# Homo sapiens KANK2 KN motif and ankyrin repeat domain-containing protein 2 [Q63ZY3] (entries 1 to 242 of 728)

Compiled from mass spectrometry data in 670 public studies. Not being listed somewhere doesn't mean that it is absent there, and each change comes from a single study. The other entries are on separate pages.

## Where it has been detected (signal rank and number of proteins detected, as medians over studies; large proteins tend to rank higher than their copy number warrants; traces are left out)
- decidua — rank 90 of 1900 (1 study)
- iris — rank 180 of 2800 (1 study)
- mature scar — rank 130 of 1400 (1 study)
- colon submucosa/wall — rank 220 of 3000 (1 study)
- nasal mucosa — rank 270 of 4000 (1 study)
- fibroblastic foci — rank 220 of 2000 (2 studies, 100 to 340)
- tumor — rank 420 of 6200 (1 study)
- synovial membrane — rank 480 of 7000 (1 study)
- mesangial cells — rank 510 of 6800 (1 study)
- MDA-MB-435 cells — rank 280 of 2000 (1 study)
- osteoblasts — rank 520 of 7100 (1 study)
- mitral valve — rank 350 of 3000 (1 study)
- prostate — rank 320 of 2500 (3 studies, 220 to 4700)
- LPS141 cells — rank 540 of 6600 (1 study)
- valve interstitial cells — rank 630 of 7600 (1 study)
- synovial fibroblasts — rank 570 of 6000 (1 study)
- uterosacral ligament — rank 220 of 870 (1 study)
- fibroblasts (Homo sapiens with Murine respirovirus) — rank 700 of 7300 (1 study)
- BJ-5ta cells — rank 660 of 6400 (1 study)
- lung alveoli — rank 340 of 1700 (1 study)
- testis — rank 550 of 3900 (2 studies, 350 to 750)
- 1BR3-hTERT cells — rank 810 of 7400 (1 study)
- thoracic aorta — rank 780 of 6800 (1 study)
- right atrium — rank 700 of 5200 (2 studies, 530 to 880)
- MD55A3 cells — rank 860 of 7700 (1 study)
- femoral artery — rank 630 of 3600 (1 study)
- urinary bladder — rank 700 of 4600 (1 study)
- cancer-associated fibroblasts — rank 860 of 6700 (2 studies, 840 to 890)
- spleen — rank 610 of 3200 (1 study)
- brown adipocytes — rank 600 of 3100 (1 study)
- 1321N1 cells — rank 1100 of 11000 (1 study)
- ovary — rank 650 of 3600 (2 studies, 500 to 810)
- pancreatic neuroendocrine neoplasm — rank 920 of 7000 (1 study)
- dermis — rank 540 of 2300 (3 studies, 500 to 640)
- HFFF2 cells — rank 940 of 6700 (1 study)
- lung — rank 670 of 3400 (9 studies, middle half 560 to 760)
- left atrial appendage — rank 540 of 2200 (1 study)
- HCA2 fibroblasts — rank 510 of 2000 (1 study)
- umbilical artery — rank 260 of 500 (1 study)
- infrarenal aorta — rank 570 of 2300 (1 study)
- foreskin fibroblasts — rank 650 of 3000 (3 studies, 620 to 1000)
- MRC-5 cells (Homo sapiens with Simian adenovirus Y25 with Severe acute respiratory syndrome coronavirus 2) — rank 930 of 5900 (1 study)
- DKFZ-BT66 cells — rank 920 of 5700 (1 study)
- left atrium — rank 890 of 5300 (1 study)
- carotid atherosclerotic plaque — rank 680 of 3000 (2 studies, 470 to 880)
- visceral adipose tissue — rank 590 of 2300 (3 studies, 330 to 1000)
- TIG-3 cells — rank 1000 of 6700 (1 study)
- HFF-1 cells — rank 870 of 4700 (4 studies, 61 to 1600)
- appendix — rank 580 of 2000 (1 study)
- gingival fibroblasts (Homo sapiens with Human alphaherpesvirus 1) — rank 950 of 5200 (1 study)
- bone marrow mesenchymal stem cells — rank 990 of 5500 (2 studies, 810 to 1200)
- cytotrophoblast progenitor cells — rank 720 of 2900 (1 study)
- glomeruli — rank 540 of 1600 (3 studies, 390 to 1100)
- HFFF-TERT fibroblasts (Homo sapiens with human cytomegalovirus) — rank 1000 of 5800 (1 study)
- kidney cortex — rank 1100 of 6200 (1 study)
- dermal fibroblasts — rank 1000 of 5300 (10 studies, middle half 900 to 1200)
- bone marrow mesenchymal stromal cells — rank 990 of 4800 (2 studies, 900 to 1100)
- cervical squamous cell carcinoma cells — rank 1100 of 6300 (1 study)
- osteosarcoma cells — rank 1200 of 7100 (1 study)
- subcutaneous adipose tissue — rank 800 of 3100 (4 studies, 320 to 1400)
- skin fibroblasts — rank 920 of 4100 (9 studies, middle half 690 to 1400)
- temporal artery — rank 940 of 4200 (1 study)
- lung tumor — rank 1100 of 5700 (4 studies, 950 to 2800)
- HFFF-TERT fibroblasts — rank 1200 of 6900 (2 studies, 1200 to 1300)
- gastric tumor stroma — rank 580 of 1500 (1 study)
- pericytes — rank 1200 of 6500 (1 study)
- LX-2 cells — rank 1300 of 7300 (2 studies)
- mesenchymal stem cells — rank 1200 of 6300 (3 studies, 1100 to 1200)
- intestine — rank 770 of 2600 (1 study)
- olfactory neuroepithelial cells — rank 820 of 2900 (1 study)
- meibomian gland carcinoma cells — rank 930 of 3800 (1 study)
- LM2 cells — rank 1300 of 7400 (1 study)
- lentoid bodies — rank 1400 of 8700 (1 study)
- SKOV3-IP1 cells — rank 1200 of 6300 (1 study)
- articular chondrocytes — rank 1300 of 7200 (1 study)
- Flp-In 293 cells — rank 1400 of 7700 (1 study)
- kidney tubulointerstitium — rank 1300 of 6800 (1 study)
- HFFF-TERT fibroblasts (Homo sapiens with Vaccinia virus) — rank 1300 of 6900 (2 studies)
- SK-MEL-2 cells — rank 1300 of 6600 (1 study)
- OCI-Ly1 cells — rank 1400 of 7900 (1 study)
- bone marrow reticulocytes — rank 670 of 1700 (1 study)
- Tig120 fibroblasts — rank 960 of 3500 (1 study)
- cartilage chondrocytes — rank 920 of 3100 (1 study)
- meningioma — rank 660 of 1600 (2 studies, 540 to 790)
- DKFZ-BT40 cells — rank 1200 of 5600 (1 study)
- hTERT-BJ-5ta fibroblasts — rank 810 of 2300 (1 study)
- pancreatic duct-like organoids — rank 1000 of 3900 (1 study)
- AC16 cells (Homo sapiens with Severe acute respiratory syndrome coronavirus 2) — rank 1100 of 4400 (1 study)
- breast — rank 870 of 2600 (5 studies, 540 to 2200)
- paraganglioma — rank 1000 of 3500 (1 study)
- dental pulp stem cells — rank 1100 of 4400 (1 study)
- SK-OV-3 cells — rank 1100 of 4400 (4 studies, 950 to 1400)
- pancreatic tumor — rank 1500 of 7600 (3 studies, 1000 to 1500)
- pericytes (Homo sapiens with Human immunodeficiency virus 1 with Severe acute respiratory syndrome coronavirus 2) — rank 1400 of 6500 (1 study)
- arterial media — rank 440 of 670 (1 study)
- HFF-1 cells (Homo sapiens with Human betaherpesvirus 5) — rank 1200 of 5100 (1 study)
- pericytes (Homo sapiens with Severe acute respiratory syndrome coronavirus 2) — rank 1400 of 6500 (1 study)
- SNU-387 cells — rank 1400 of 6300 (2 studies, 1100 to 1700)
- hTERT RPE-1 cells — rank 1500 of 7100 (3 studies, 1400 to 1800)
- fibroblasts (Homo sapiens with human cytomegalovirus) — rank 1400 of 6600 (1 study)
- Hs 578T cells — rank 1300 of 5600 (2 studies, 870 to 1800)
- fibroblasts — rank 1400 of 5700 (6 studies, 710 to 1600)
- ARPE-19 cells — rank 1500 of 6600 (2 studies, 1000 to 1900)
- heart left ventricle — rank 1200 of 4300 (4 studies, 940 to 1600)
- colon — rank 1200 of 4300 (8 studies, middle half 970 to 1600)
- stem cell-derived cardiomyocyte aggregates — rank 1200 of 4000 (1 study)
- giant cell tumor of bone cells — rank 1500 of 7000 (1 study)
- colon mucosa — rank 1200 of 3700 (4 studies, 650 to 1300)
- MRC-5 cells — rank 1300 of 4700 (2 studies, 890 to 1700)
- blood platelets — rank 1200 of 4100 (1 study)
- glomerulus — rank 820 of 1900 (3 studies, 470 to 1300)
- SaOS-2 cells — rank 1400 of 5400 (2 studies, 1100 to 1700)
- proximal colon — rank 750 of 1600 (1 study)
- BJ fibroblasts — rank 970 of 2500 (1 study)
- skeletal muscle myotubes — rank 1100 of 3400 (2 studies, 790 to 1500)
- terminal ileum — rank 770 of 1500 (1 study)
- fibroblasts (Homo sapiens with Human betaherpesvirus 5) — rank 1600 of 6900 (1 study)
- HFF-1 cells (Homo sapiens with Monkeypox virus) — rank 1100 of 3000 (1 study)
- patient-derived tumoroids — rank 1600 of 6600 (1 study)
- olfactory mucosa — rank 1200 of 3300 (1 study)
- HEK293 Flp-In cells — rank 1800 of 8400 (1 study)
- alveoli — rank 750 of 1400 (1 study)
- lymph node perfusate — rank 780 of 1500 (1 study)
- kidney tubular epithelial cells — rank 1900 of 9200 (1 study)
- coronary artery smooth muscle cells — rank 1200 of 3600 (2 studies, 1100 to 1400)
- occipital artery — rank 1300 of 4200 (1 study)
- left ventricle — rank 1500 of 5000 (5 studies, 1100 to 1800)
- bone marrow mesenchymal progenitor cells — rank 1200 of 3500 (1 study)
- metastatic tumor — rank 940 of 2100 (1 study)
- KGN cells — rank 1300 of 4100 (3 studies, 460 to 1500)
- seminal vesicle — rank 900 of 1800 (1 study)
- RPE1 cells — rank 1300 of 3800 (4 studies, 890 to 2300)
- WI-38 cells — rank 1100 of 2500 (1 study)
- DAOY cells — rank 1800 of 7000 (1 study)
- Ewing sarcoma cells — rank 1800 of 7300 (1 study)
- renal proximal tubular epithelial cells (Homo sapiens with BK polyomavirus) — rank 1800 of 7500 (1 study)
- liver spheroids — rank 1600 of 5900 (1 study)
- aortic smooth muscle cells — rank 1600 of 5300 (1 study)
- CHP-212 cells — rank 940 of 1900 (1 study)
- LN-229 cells — rank 700 of 1100 (1 study)
- placental villi (Homo sapiens with Zika virus) — rank 1200 of 3200 (1 study)
- distal colon — rank 860 of 1600 (1 study)
- hepatic stellate cells — rank 1700 of 6400 (1 study)
- kidney tubules — rank 1500 of 5000 (1 study)
- skin — rank 1300 of 3700 (7 studies, 440 to 2500)
- THP-1 macrophages (Homo sapiens with Vaccinia virus) — rank 1900 of 7200 (1 study)
- UT-7 cells — rank 1700 of 5900 (1 study)
- BT-549 cells — rank 1700 of 5900 (4 studies, 250 to 2500)
- Hep3B2.1-7 cells — rank 1800 of 6600 (1 study)
- left ventricle myocardium — rank 1200 of 2800 (1 study)
- meninges — rank 1200 of 3100 (1 study)
- pancreatic stellate cells — rank 1500 of 4200 (1 study)
- T-REx-293 cells — rank 2100 of 8900 (1 study)
- renal proximal tubular epithelial cells — rank 2000 of 7500 (1 study)
- carotid artery — rank 1100 of 2200 (1 study)
- adrenal gland — rank 1800 of 6300 (3 studies, 690 to 2100)
- pancreas — rank 1800 of 6200 (3 studies, 1700 to 4300)
- menstrual blood-derived mesenchymal stem cells — rank 820 of 1300 (1 study)
- myoblasts — rank 1200 of 2700 (2 studies, 940 to 1500)
- NCI-H1975 cells — rank 2100 of 7900 (1 study)
- thyroid gland — rank 1500 of 4100 (2 studies)
- cardiac fibroblasts — rank 1300 of 3200 (2 studies, 1100 to 1600)
- exocrine pancreas parenchyma — rank 1800 of 5900 (1 study)
- interventricular septum — rank 1800 of 5400 (1 study)
- right atrial appendage — rank 1500 of 3900 (1 study)
- low-grade serous ovarian carcinoma cell lines — rank 1800 of 5500 (1 study)
- tumor pericytes — rank 1800 of 5600 (1 study)
- NCI-H1568 cells — rank 2100 of 7200 (1 study)
- soleus muscle — rank 1900 of 5800 (1 study)
- astrocytes — rank 1500 of 4000 (2 studies, 1300 to 1800)
- AGS cells — rank 1800 of 5300 (3 studies, 1500 to 4600)
- SCC13 cells — rank 1600 of 4400 (1 study)
- midbrain organoids — rank 2000 of 6300 (1 study)
- cholangiocytes — rank 2100 of 7500 (1 study)
- BT40 cells — rank 1700 of 4600 (1 study)
- thyroid — rank 1100 of 1900 (1 study)
- adipose-derived stem cells — rank 1400 of 3100 (1 study)
- dermal microvascular endothelial cells — rank 2000 of 6500 (1 study)
- K562 cells — rank 2100 of 7200 (6 studies, 440 to 5700)
- ovarian tumor — rank 2200 of 7300 (3 studies, 1300 to 3500)
- iPSC-derived cardioids — rank 1700 of 4600 (1 study)
- A549-hACE2 cells — rank 2100 of 6700 (1 study)
- metastatic pancreatic ductal adenocarcinoma tumor — rank 2100 of 7000 (1 study)
- iPSC-derived cardiomyocytes — rank 1700 of 4600 (6 studies, 1300 to 4800)
- myoblasts (Homo sapiens with Zika virus) — rank 1500 of 3300 (1 study)
- astrocytes (Homo sapiens with Human immunodeficiency virus 1 with Severe acute respiratory syndrome coronavirus 2) — rank 1900 of 5600 (1 study)
- lung adenocarcinoma cells — rank 2200 of 7100 (2 studies, 1500 to 2900)
- heart — rank 1700 of 4200 (3 studies, 1100 to 2100)
- anus — rank 1300 of 2600 (1 study)
- A549-hACE2 cells (Homo sapiens with Severe acute respiratory syndrome coronavirus 2) — rank 2100 of 6700 (1 study)
- HFFF-TERT fibroblasts (Homo sapiens with Human betaherpesvirus 5) — rank 2200 of 7000 (2 studies, 980 to 3300)
- esophagus — rank 2000 of 5800 (3 studies, 1600 to 2300)
- BT-20 cells — rank 2300 of 8100 (1 study)
- RPTEC/TERT1 cells — rank 1500 of 3300 (2 studies, 1300 to 1700)
- U-87 MG cells — rank 2300 of 7400 (3 studies, 1800 to 2900)
- myotubes — rank 1300 of 2500 (3 studies, 1100 to 1500)
- HSMM-C3 cells — rank 1700 of 4100 (1 study)
- kidney organoids — rank 1600 of 3500 (1 study)
- skin mast cells — rank 1400 of 2900 (1 study)
- ovarian clear cell carcinoma cells — rank 2100 of 6100 (1 study)
- A549 cells (Homo sapiens with Simian adenovirus Y25 with Severe acute respiratory syndrome coronavirus 2) — rank 2200 of 6400 (1 study)
- A-498 cells — rank 2300 of 7400 (1 study)
- astrocytes (Homo sapiens with Severe acute respiratory syndrome coronavirus 2) — rank 2000 of 5600 (1 study)
- ileum — rank 1600 of 3500 (1 study)
- SK-N-SH cells (Homo sapiens with Severe acute respiratory syndrome coronavirus 2) — rank 1900 of 4600 (1 study)
- breast tumor — rank 1700 of 4000 (4 studies, 720 to 2200)
- MDA-MB-231-LM2 cells — rank 2100 of 5600 (1 study)
- jejunal mucosa — rank 2200 of 6400 (1 study)
- ovarian carcinoma — rank 1900 of 4400 (1 study)
- OCI-AML3 cells — rank 2200 of 6000 (1 study)
- cardiac organoids — rank 2000 of 5200 (2 studies, 1500 to 2600)
- SGBS preadipocytes — rank 1400 of 2600 (1 study)
- trophectoderm stem cells — rank 1600 of 3000 (1 study)
- cancer cell lines — rank 2400 of 6900 (2 studies, 1600 to 3200)
- EA.hy926 cells — rank 2500 of 7900 (2 studies, 2300 to 2800)
- IMR-90 cells — rank 2500 of 7500 (1 study)
- adipose tissue mast cells — rank 1600 of 3000 (1 study)
- pancreatic stroma — rank 1300 of 2000 (1 study)
- pleura — rank 2100 of 5500 (1 study)
- placental villi — rank 1600 of 3200 (1 study)
- colorectal tumor — rank 2000 of 4700 (4 studies, 1100 to 2700)
- glioblastoma cells — rank 2400 of 6800 (4 studies, 1700 to 4700)
- HepaRG cells — rank 1400 of 2200 (1 study)
- HLE-B3 cells — rank 2000 of 4600 (1 study)
- iPSC-derived retinal pigment epithelium — rank 2600 of 7600 (1 study)
- medulloblastoma — rank 2600 of 7700 (2 studies, 2100 to 3000)
- trigeminal ganglion — rank 1400 of 2300 (1 study)
- anterior lens capsule — rank 2200 of 5500 (1 study)
- HFFF2 cells (Homo sapiens with Human betaherpesvirus 5) — rank 2500 of 6800 (1 study)
- NCI-H838 cells — rank 1700 of 3100 (1 study)
- Ishikawa cells — rank 2500 of 6800 (1 study)
- platelets — rank 1700 of 3300 (4 studies, 1400 to 2400)
- ascending colon — rank 1400 of 2300 (1 study)
- MDA-MB-468 cells — rank 2500 of 6700 (3 studies, 2300 to 3100)
- proximal tubular epithelial cells — rank 2400 of 6400 (1 study)
- myospheres — rank 1500 of 2500 (1 study)
- SUM159PT cells — rank 2300 of 5600 (5 studies, 1600 to 3500)
- HT-1080 cells — rank 2800 of 8200 (1 study)
- kidney — rank 1900 of 3900 (5 studies, 1600 to 2800)
- embryonic stem cells — rank 2900 of 9000 (1 study)
- GAMG cells — rank 2600 of 7000 (2 studies, 2100 to 3100)
- AC16 cells — rank 2500 of 6500 (2 studies, 1900 to 3100)